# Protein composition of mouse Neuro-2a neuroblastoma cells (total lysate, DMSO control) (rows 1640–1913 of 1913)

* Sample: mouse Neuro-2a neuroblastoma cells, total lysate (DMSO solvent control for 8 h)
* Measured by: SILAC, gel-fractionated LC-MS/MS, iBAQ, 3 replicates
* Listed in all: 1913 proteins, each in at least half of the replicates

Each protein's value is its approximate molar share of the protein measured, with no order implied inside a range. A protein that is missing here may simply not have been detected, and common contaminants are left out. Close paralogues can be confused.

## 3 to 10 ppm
* Abat
* Abca7
* Abcb7
* Abcf1
* Acadvl
* Acot9/Acot10
* Acsl3
* Actr10
* Afdn
* Agpat4
* Ap1s1
* Arx
* Asz1
* Atad2
* Atl3/Atl1
* Atp6ap1
* Atp6ap2
* B3galt6
* Baiap2l1
* Bcl9l
* Bcs1l
* Bop1
* Ccar1
* Cdc73
* Cebpz
* Cep170
* Champ1
* Cluh
* Cnot1
* Copg2
* Cops7b
* Cpne1
* Cpsf2
* Creld1
* Csnk2a2
* Ctnnbl1
* Cul1
* Cul4a
* Cyfip1/Cyfip2
* Ddx24
* Ddx3y
* Dis3l2
* Dnm1
* Dnm1l
* Dnmt1
* Dpp7
* Dync2h1
* Echdc2
* Edc4
* Eef1e1
* Eif4g2
* Elp1
* Elp3
* Epb41l2
* Epb41l3
* Eps15
* Fam114a2
* Fam20b
* Ftsj3
* Fxr2
* Glg1
* Golga2
* Gphn
* Gtf2e1
* Gtf2i
* Hax1
* Heatr3
* Hmbs
* Hmgcl
* Hmgcr
* Hspa12a
* Huwe1
* Igfbp7
* Ipo11
* Kif2a
* Kif5c/Kif5a
* Klc1/Klc2
* L1cam
* Lamc1
* Lig1
* Lrrc8e
* Luc7l
* Map7d2
* Mapk14
* Mrpl38
* Mrpl44
* Mrps5
* Mta2
* Myh14
* Myo1c
* Myo5a
* Naa15
* Nasp
* Nfib/Nfia/Nfix/…
* Nisch
* Noa1
* Nol11
* Nol6
* Nup107
* Nup37
* Nup98
* Nvl
* Os9
* Pdcd11
* Pdlim5
* Pds5a
* Pelp1
* Pex11b
* Pisd
* Plaa
* Plod2
* Pmm2
* Pofut1
* Polr1c
* Polr2b
* Ppih
* Ppp1r12a
* Prkar2b
* Prpf4
* Prpf6
* Prrc2a
* Ptgr1/Ccndbp1
* Pwp2
* Rab3gap2
* Ranbp3
* Rbm19
* Rfc1
* Rnpep
* Sae1
* Scaf8
* Sema4f
* Septin5
* Sez6l2
* Sil1
* Smarcc1
* Smarcc2
* Snap47
* Srpk1
* Srrm1
* Srrm2
* Syn2
* Tbc1d8b
* Tbcd
* Thoc6
* Tm9sf1
* Tmem43
* Tmem70
* Tmub2
* Tnks1bp1
* Tnpo2
* Tor3a
* Tp53bp1
* Trip12
* Tsg101
* Tut7
* Uap1l1
* Ube2j1
* Ube4b
* Ubr4
* Utp20
* Vamp7
* Vrk1
* Wdr46
* Wdr75
* Zc3h11a
* Znf326

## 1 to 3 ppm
* Abhd12
* Adnp
* Ahctf1
* Ano10
* Ap3b1
* Ap3b2
* Aqr
* Atp13a1
* Cand2
* Capn1
* Col4a2
* Coro7
* Cul7
* Ddx19a/Ddx25
* Ddx41
* Ddx42
* Dhx30
* Dus3l
* Enpp1
* Exoc4
* Gatad2a
* Gfpt1
* Gnl2
* Gpd2
* Grm1
* Hcfc1
* Hsdl1
* Htt
* Inf2
* Lrrc40
* LRWD1
* Ltn1
* Mdc1
* Mon2
* Mtrr
* Naa25
* Nampt
* Ncapd2
* Nckap1
* Nup133
* Nup160
* Oga
* Ogt
* Pbrm1
* Pcm1
* Pds5b
* Plbd2
* Plcb3
* Plxnb2
* Polr2a
* Pxdn
* Rars2
* Sap130
* Sin3a
* Slc12a6/Slc12a4
* Slc4a8
* Smpd4
* Snx4
* Srcin1
* Stx16
* Sun2
* Supt5h
* Sympk
* Syne2
* Synj1
* Tanc1
* Tbl3
* Tbrg4
* Tefm
* Thoc2
* Top2b
* Tor1aip1
* Trmt1l
* Ttyh3
* U2surp
* Unc45a
* Usp47
* Usp9x
* Zc3h14
* Zfr
* Znf638

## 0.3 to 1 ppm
* Abhd16a
* Ago2
* Akap9
* Dnaaf5
* Dock7
* Dst
* Ipo8
* Kif4
* Map1a
* Mttp
* Myo18a
* Pold1
* Ppp1r10
* Ptk2
* Scyl3
* Setd1b
* Tln2
* Trrap
* Ttn
* Ufl1
* Usp15
* Usp7
* Vac14
* Vps13a

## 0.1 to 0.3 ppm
* Plxna1/Plxna4
* Psme4
* Urb1